## Mus musculus Cdk5r2 (Cyclin-dependent kinase 5 activator 2) [O35926]

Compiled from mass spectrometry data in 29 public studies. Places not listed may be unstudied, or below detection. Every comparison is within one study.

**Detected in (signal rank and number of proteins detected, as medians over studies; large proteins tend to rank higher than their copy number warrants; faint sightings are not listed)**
- dentate gyrus | no. 2200 of 4700 (1 study)
- hippocampus | no. 2900 of 6300 (8 studies, middle half 2600 to 3900)
- prefrontal cortex | no. 3000 of 6400 (1 study)
- cortex | no. 3200 of 6700 (1 study)
- spinal cord | no. 3500 of 6900 (1 study)
- cerebral cortex | no. 3600 of 7100 (4 studies, 3100 to 5100)
- hippocampal neurons | no. 4700 of 8000 (1 study)
- striatum | no. 4700 of 7800 (3 studies, 3800 to 5100)
- brain | no. 4600 of 7500 (8 studies, middle half 4200 to 5500)
- primary neurons | no. 5300 of 9200 (1 study)
- cortical neurons | no. 5400 of 8600 (1 study)

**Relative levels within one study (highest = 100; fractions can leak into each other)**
- cerebral cortex 100, hippocampus 53, cerebellum 32
- frontal cortex 100, hippocampus 72, olfactory bulb 56, tectum 47, down to cerebellum 21

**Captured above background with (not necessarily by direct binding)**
- biotinylated proteins captured from hippocampal CA1 pyramidal neurons of mice | PSD95 intrabody-TurboID vs control TurboID, wild-type mice, 1 month | 2.8× (n=4)

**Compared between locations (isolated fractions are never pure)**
- Mus musculus | cerebellum vs frontal cortex | 5× lower (n=8)

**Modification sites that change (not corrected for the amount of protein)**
- S73 phosphorylation (O35926): cortex of 4-6 week-old mice | TrkC D240A;D242A knock-in vs wild type | 1.5× higher (n=4)